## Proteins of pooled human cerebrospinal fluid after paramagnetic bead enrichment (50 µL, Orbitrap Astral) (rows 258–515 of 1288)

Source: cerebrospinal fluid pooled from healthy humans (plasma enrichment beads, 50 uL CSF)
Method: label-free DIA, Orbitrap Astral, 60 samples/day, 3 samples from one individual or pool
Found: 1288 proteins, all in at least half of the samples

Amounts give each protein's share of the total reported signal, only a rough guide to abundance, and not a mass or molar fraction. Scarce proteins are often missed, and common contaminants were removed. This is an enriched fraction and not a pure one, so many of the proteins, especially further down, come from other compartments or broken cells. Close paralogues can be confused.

gene,accession,description,amount (%)
FAM3C,Q92520,Protein FAM3C,0.026
LINGO1,Q96FE5,Leucine-rich repeat and immunoglobulin-like domain-containing nogo receptor-interacting protein 1,0.026
KIAA1549L,Q6ZVL6,UPF0606 protein KIAA1549L,0.026
AEBP1,Q8IUX7,Adipocyte enhancer-binding protein 1,0.025
PSAP,P07602,Prosaposin,0.025
EXTL2,Q9UBQ6,Exostosin-like 2,0.025
PLXNB2,O15031,Plexin-B2,0.025
CNTNAP4,Q9C0A0,Contactin-associated protein-like 4,0.025
NDRG4,Q9ULP0,Protein NDRG4,0.025
GFRA2,O00451,GDNF family receptor alpha-2,0.024
SCG2,P13521,Secretogranin-2,0.024
HS6ST3,Q8IZP7,Heparan-sulfate 6-O-sulfotransferase 3,0.024
ALDOC,P09972,Fructose-bisphosphate aldolase C,0.024
CBLN3,Q6UW01,Cerebellin-3,0.024
ART3,Q13508,Ecto-ADP-ribosyltransferase 3,0.023
RARRES2,Q99969,Retinoic acid receptor responder protein 2,0.023
FETUB,Q9UGM5,Fetuin-B,0.023
APLP2,Q06481,Amyloid beta precursor like protein 2,0.022
SPON1,Q9HCB6,Spondin-1,0.022
CDH15,P55291,Cadherin-15,0.022
FSTL4,Q6MZW2,Follistatin-related protein 4,0.022
APOM,O95445,Apolipoprotein M,0.022
CTSH,P09668,Pro-cathepsin H,0.022
H4C1,P62805,Histone H4,0.022
MINPP1,Q9UNW1,Multiple inositol polyphosphate phosphatase 1,0.022
CNTNAP2,Q9UHC6,Contactin-associated protein-like 2,0.022
LTBP4,Q8N2S1,Latent-transforming growth factor beta-binding protein 4,0.022
CPQ,Q9Y646,Carboxypeptidase Q,0.022
P0DOX2,P0DOX2,Immunoglobulin alpha-2 heavy chain,0.021
C6,P13671,Complement component C6,0.021
C1QTNF4,Q9BXJ3,Complement C1q tumor necrosis factor-related protein 4,0.021
VASN,Q6EMK4,Vasorin,0.02
NPC2,P61916,NPC intracellular cholesterol transporter 2,0.02
C8B,P07358,Complement component C8 beta chain,0.02
COL3A1,P02461,Collagen alpha-1(III) chain,0.02
TEC,P42680,Tyrosine-protein kinase Tec,0.02
LTBP2,Q14767,Latent-transforming growth factor beta-binding protein 2,0.02
ICAM5,Q9UMF0,Intercellular adhesion molecule 5,0.02
CUTA,O60888,Protein CutA,0.02
CHAD,O15335,Chondroadherin,0.02
RTN4R,Q9BZR6,Reticulon-4 receptor,0.02
HSPA8,P11142,Heat shock cognate 71 kDa protein,0.02
AGRN,O00468,Agrin,0.02
IL6ST,P40189,Interleukin-6 receptor subunit beta,0.019
OLFM1,Q99784,Noelin,0.019
CD55,P08174,Complement decay-accelerating factor,0.019
HSPB1,P04792,Heat shock protein beta-1,0.019
LAMA2,P24043,Laminin subunit alpha-2,0.019
HSPG2,P98160,Basement membrane-specific heparan sulfate proteoglycan core protein,0.019
HSP90B1,P14625,Endoplasmin,0.019
SEZ6,Q53EL9,Seizure protein 6 homolog,0.019
PTPRN,Q16849,Receptor-type tyrosine-protein phosphatase-like N,0.019
TNFRSF21,O75509,Tumor necrosis factor receptor superfamily member 21,0.019
FRZB,Q92765,Secreted frizzled-related protein 3,0.019
IGKV2D-24/IGKV2-24,A0A075B6R9,Probable non-functional immunoglobulin kappa variable 2D-24,0.019
GPNMB,Q14956,Transmembrane glycoprotein NMB,0.018
GALNT2,Q10471,Polypeptide N-acetylgalactosaminyltransferase 2,0.018
CCN3,P48745,CCN family member 3,0.018
LTBP1,Q14766,Latent-transforming growth factor beta-binding protein 1,0.018
PTPRZ1,P23471,Receptor-type tyrosine-protein phosphatase zeta,0.018
ROBO1,Q9Y6N7,Roundabout homolog 1,0.018
DCC,P43146,Netrin receptor DCC,0.017
LAMB2,P55268,Laminin subunit beta-2,0.017
VSTM2A,Q8TAG5,V-set and transmembrane domain-containing protein 2A,0.017
LAMC1,P11047,Laminin subunit gamma-1,0.017
CANT1,Q8WVQ1,Soluble calcium-activated nucleotidase 1,0.017
GOT1,P17174,"Aspartate aminotransferase, cytoplasmic",0.017
TGFBR3,Q03167,Transforming growth factor beta receptor type 3,0.017
IGLL1,P15814,Immunoglobulin lambda-like polypeptide 1,0.016
GPX3,P22352,Glutathione peroxidase 3,0.016
LCAT,P04180,Phosphatidylcholine-sterol acyltransferase,0.016
MSN,P26038,Moesin,0.016
A2M,P01023,Alpha-2-macroglobulin,0.016
SNED1,Q8TER0,"Sushi, nidogen and EGF-like domain-containing protein 1",0.016
IGF2,P01344,Insulin-like growth factor 2,0.016
SOD2,P04179,"Superoxide dismutase [Mn], mitochondrial",0.016
NID1,P14543,Nidogen-1,0.016
GOLM2,Q6P4E1,Protein GOLM2,0.016
MGAT1,P26572,"Alpha-1,3-mannosyl-glycoprotein 2-beta-N-acetylglucosaminyltransferase",0.016
FAM20C,Q8IXL6,Extracellular serine/threonine protein kinase FAM20C,0.016
PCDH17,O14917,Protocadherin-17,0.016
PRDX1,Q06830,Peroxiredoxin-1,0.015
CGREF1,Q99674,Cell growth regulator with EF hand domain protein 1,0.015
GAS6,Q14393,Growth arrest-specific protein 6,0.015
GPC1,P35052,Glypican-1,0.015
PGLYRP2,Q96PD5,N-acetylmuramoyl-L-alanine amidase,0.015
GSS,P48637,Glutathione synthetase,0.015
POMGNT1,Q8WZA1,"Protein O-linked-mannose beta-1,2-N-acetylglucosaminyltransferase 1",0.015
CA4,P22748,Carbonic anhydrase 4,0.015
GOLM1,Q8NBJ4,Golgi membrane protein 1,0.014
ATP1B1,P05026,Sodium/potassium-transporting ATPase subunit beta-1,0.014
SPARC,P09486,SPARC,0.014
NUCB2,P80303,Nucleobindin-2,0.014
SCG5,P05408,Neuroendocrine protein 7B2,0.014
LTF,P02788,Lactotransferrin,0.014
TAGLN,Q01995,Transgelin,0.014
DPP7,Q9UHL4,Dipeptidyl peptidase 2,0.014
EPDR1,Q9UM22,Mammalian ependymin-related protein 1,0.014
PDIA3,P30101,Protein disulfide-isomerase A3,0.014
ADAMTS4,O75173,A disintegrin and metalloproteinase with thrombospondin motifs 4,0.014
XXYLT1,Q8NBI6,Xyloside xylosyltransferase 1,0.014
MFGE8,Q08431,Lactadherin,0.014
APCS,P02743,Serum amyloid P-component,0.014
CTSF,Q9UBX1,Cathepsin F,0.014
THBS2,P35442,Thrombospondin-2,0.014
BASP1,P80723,Brain acid soluble protein 1,0.014
LAMB1,P07942,Laminin subunit beta-1,0.014
COMP,P49747,Cartilage oligomeric matrix protein,0.014
FGFR3,P22607,Fibroblast growth factor receptor 3,0.013
CHST14,Q8NCH0,Carbohydrate sulfotransferase 14,0.013
PLOD1,Q02809,"Procollagen-lysine,2-oxoglutarate 5-dioxygenase 1",0.013
LGALS1,P09382,Galectin-1,0.013
NPPC,P23582,C-type natriuretic peptide,0.013
CTHRC1,Q96CG8,Collagen triple helix repeat-containing protein 1,0.013
CLEC11A,Q9Y240,C-type lectin domain family 11 member A,0.013
SELENBP1,Q13228,Methanethiol oxidase,0.013
SPOCK1,Q08629,Testican-1,0.013
GGH,Q92820,Gamma-glutamyl hydrolase,0.013
LSR,Q86X29,Lipolysis-stimulated lipoprotein receptor,0.013
RGMA,Q96B86,Repulsive guidance molecule A,0.013
CLSTN2,Q9H4D0,Calsyntenin-2,0.013
HSPE1,P61604,"10 kDa heat shock protein, mitochondrial",0.013
PRDX2,P32119,Peroxiredoxin-2,0.012
CNTN4,Q8IWV2,Contactin-4,0.012
PTPRN2,Q92932,Receptor-type tyrosine-protein phosphatase N2,0.012
PLD4,Q96BZ4,5'-3' exonuclease PLD4,0.012
IGKV4-1,P06312,Immunoglobulin kappa variable 4-1,0.012
PGM1,P36871,Phosphoglucomutase-1,0.012
YWHAZ,P63104,14-3-3 protein zeta/delta,0.012
CD9,P21926,CD9 antigen,0.012
LMAN1,P49257,Protein ERGIC-53,0.012
ENO2,P09104,Gamma-enolase,0.012
PRAP1,Q96NZ9,Proline-rich acidic protein 1,0.012
HYOU1,Q9Y4L1,Hypoxia up-regulated protein 1,0.012
CEL,P19835,Bile salt-activated lipase,0.012
ECRG4,Q9H1Z8,Augurin,0.011
S100A6,P06703,Protein S100-A6,0.011
ABHD14A,Q9BUJ0,Protein ABHD14A,0.011
VCAN,P13611,Versican core protein,0.011
CHRD,Q9H2X0,Chordin,0.011
COL6A2,P12110,Collagen alpha-2(VI) chain,0.011
TMEM132C,Q8N3T6,Transmembrane protein 132C,0.011
AFM,P43652,Afamin,0.011
SLC39A10,Q9ULF5,Zinc transporter ZIP10,0.011
JCHAIN,P01591,Immunoglobulin J chain,0.011
DNAJC3,Q13217,DnaJ homolog subfamily C member 3,0.011
EFNA1,P20827,Ephrin-A1,0.011
ST6GAL2,Q96JF0,"Beta-galactoside alpha-2,6-sialyltransferase 2",0.011
PLXDC2,Q6UX71,Plexin domain-containing protein 2,0.011
PRKCSH,P14314,Glucosidase 2 subunit beta,0.011
AJAP1,Q9UKB5,Adherens junction-associated protein 1,0.011
COL14A1,Q05707,Collagen alpha-1(XIV) chain,0.01
PAPLN,O95428,Papilin,0.01
ORM2,P19652,Alpha-1-acid glycoprotein 2,0.01
C1QTNF3,Q9BXJ4,Complement C1q tumor necrosis factor-related protein 3,0.01
TMEM132D,Q14C87,Transmembrane protein 132D,0.01
EFEMP2,O95967,EGF-containing fibulin-like extracellular matrix protein 2,0.01
CBLN1,P23435,Cerebellin-1,0.01
LFNG,Q8NES3,"Beta-1,3-N-acetylglucosaminyltransferase lunatic fringe",0.0099
NRP2,O60462,Neuropilin-2,0.0099
MMRN2,Q9H8L6,Multimerin-2,0.0099
PPT1,P50897,Palmitoyl-protein thioesterase 1,0.0098
SLC5A5,Q92911,Sodium/iodide cotransporter,0.0098
SLC38A10,Q9HBR0,Solute carrier family 38 member 10,0.0098
GAA,P10253,Lysosomal alpha-glucosidase,0.0098
H1-4/H1-3/H1-2,P10412,Histone H1.4,0.0097
GPR158,Q5T848,Metabotropic glycine receptor,0.0097
SHBG,P04278,Sex hormone-binding globulin,0.0097
CTSS,P25774,Cathepsin S,0.0096
MAN2A1,Q16706,Alpha-mannosidase 2,0.0096
LRP1,Q07954,Prolow-density lipoprotein receptor-related protein 1,0.0095
THBS1,P07996,Thrombospondin-1,0.0095
LBP,P18428,Lipopolysaccharide-binding protein,0.0095
BGN,P21810,Biglycan,0.0094
CYCS,P99999,Cytochrome c,0.0094
MGAT5,Q09328,"Alpha-1,6-mannosylglycoprotein 6-beta-N-acetylglucosaminyltransferase A",0.0093
HABP2,Q14520,Factor VII-activating protease,0.0093
FSTL5,Q8N475,Follistatin-related protein 5,0.0093
XYLT1,Q86Y38,Xylosyltransferase 1,0.0093
CD59,P13987,CD59 glycoprotein,0.0092
SLC39A12,Q504Y0,Zinc transporter ZIP12,0.0092
PCDHGB6,Q9Y5F9,Protocadherin gamma-B6,0.0091
SERPINI1,Q99574,Neuroserpin,0.0091
RTN4RL2,Q86UN3,Reticulon-4 receptor-like 2,0.0091
SPOCK2,Q92563,Testican-2,0.009
NUTF2,P61970,Nuclear transport factor 2,0.0089
PCMT1,P22061,Protein-L-isoaspartate(D-aspartate) O-methyltransferase,0.0089
B4GALT1,P15291,"Beta-1,4-galactosyltransferase 1",0.0089
NEGR1,Q7Z3B1,Neuronal growth regulator 1,0.0088
MIA,Q16674,Melanoma-derived growth regulatory protein,0.0088
F9,P00740,Coagulation factor IX,0.0087
C1RL,Q9NZP8,Complement C1r subcomponent-like protein,0.0086
HTRA1,Q92743,Serine protease HTRA1,0.0086
FGFR2,P21802,Fibroblast growth factor receptor 2,0.0086
NRP1,O14786,Neuropilin-1,0.0085
IGHV1-46,P01743,Immunoglobulin heavy variable 1-46,0.0085
ADA2,Q9NZK5,Adenosine deaminase 2,0.0085
VWC2,Q2TAL6,Brorin,0.0085
IGHV3-72,A0A0B4J1Y9,Immunoglobulin heavy variable 3-72,0.0084
H2AC4/H2AZ1/H2AC11/…,P04908,Histone H2A type 1-B/E,0.0084
PCDH7,O60245,Protocadherin-7,0.0084
SDF4,Q9BRK5,45 kDa calcium-binding protein,0.0084
SMOC1,Q9H4F8,SPARC-related modular calcium-binding protein 1,0.0083
FLNA,P21333,Filamin-A,0.0083
MDGA1,Q8NFP4,MAM domain-containing glycosylphosphatidylinositol anchor protein 1,0.0082
IGFBP3,P17936,Insulin-like growth factor-binding protein 3,0.0082
CHST8,Q9H2A9,Carbohydrate sulfotransferase 8,0.0082
GNS,P15586,N-acetylglucosamine-6-sulfatase,0.0082
STMN1,P16949,Stathmin,0.0082
GALNT16,Q8N428,Polypeptide N-acetylgalactosaminyltransferase 16,0.0081
CYTL1,Q9NRR1,Cytokine-like protein 1,0.0081
S100A4,P26447,Protein S100-A4,0.0081
SDCBP,O00560,Syntenin-1,0.008
GBA1,P04062,Lysosomal acid glucosylceramidase,0.008
WBP2,Q969T9,WW domain-binding protein 2,0.0079
CPXM2,Q8N436,Inactive carboxypeptidase-like protein X2,0.0079
GALNT10,Q86SR1,Polypeptide N-acetylgalactosaminyltransferase 10,0.0079
IGHV3-49,A0A0A0MS15,Immunoglobulin heavy variable 3-49,0.0078
CD99L2,Q8TCZ2,CD99 antigen-like protein 2,0.0078
PRDX6,P30041,Peroxiredoxin-6,0.0078
RGMB,Q6NW40,Repulsive guidance molecule B,0.0077
ACTA2/ACTG2/ACTC1/…,P62736,"Actin, aortic smooth muscle",0.0077
MGAT2,Q10469,"Alpha-1,6-mannosyl-glycoprotein 2-beta-N-acetylglucosaminyltransferase",0.0077
CLSTN3,Q9BQT9,Calsyntenin-3,0.0076
ABI3BP,Q7Z7G0,Target of Nesh-SH3,0.0076
SERPINE2,P07093,Glia-derived nexin,0.0075
CPN2,P22792,Carboxypeptidase N subunit 2,0.0075
CLIC4,Q9Y696,Chloride intracellular channel protein 4,0.0075
COL5A1,P20908,Collagen alpha-1(V) chain,0.0075
VIT,Q6UXI7,Vitrin,0.0074
CFL1,P23528,Cofilin-1,0.0074
GDA,Q9Y2T3,Guanine deaminase,0.0074
COL15A1,P39059,Collagen alpha-1(XV) chain,0.0074
VCAM1,P19320,Vascular cell adhesion protein 1,0.0073
NME1,P15531,Nucleoside diphosphate kinase A,0.0073
SLITRK1,Q96PX8,SLIT and NTRK-like protein 1,0.0073
NPTX2,P47972,Neuronal pentraxin-2,0.0073
NRN1,Q9NPD7,Neuritin,0.0072
IGHV1-2,P23083,Immunoglobulin heavy variable 1-2,0.0072
B3GNT2,Q9NY97,"N-acetyllactosaminide beta-1,3-N-acetylglucosaminyltransferase 2",0.0071
NAXE,Q8NCW5,NAD(P)H-hydrate epimerase,0.0071
CCK,P06307,Cholecystokinin,0.0071
MATN2,O00339,Matrilin-2,0.0071
SPINT1,O43278,Kunitz-type protease inhibitor 1,0.007
NPEPPS,P55786,Puromycin-sensitive aminopeptidase,0.007
LAMC3,Q9Y6N6,Laminin subunit gamma-3,0.007
MARCKS,P29966,Myristoylated alanine-rich C-kinase substrate,0.007
IGLV8-61,A0A075B6I0,Immunoglobulin lambda variable 8-61,0.0069
ASAH1,Q13510,Acid ceramidase,0.0069
MEGF8,Q7Z7M0,Multiple epidermal growth factor-like domains protein 8,0.0068
CNTN3,Q9P232,Contactin-3,0.0068
MAPT,P10636,Microtubule-associated protein tau,0.0067
PPIA,P62937,Peptidyl-prolyl cis-trans isomerase A,0.0067
C4BPA,P04003,C4b-binding protein alpha chain,0.0067
HSP90AA1,P07900,Heat shock protein HSP 90-alpha,0.0067
FBLN2,P98095,Fibulin-2,0.0067
GANAB,Q14697,Neutral alpha-glucosidase AB,0.0066
PLOD3,O60568,Multifunctional procollagen lysine hydroxylase and glycosyltransferase LH3,0.0066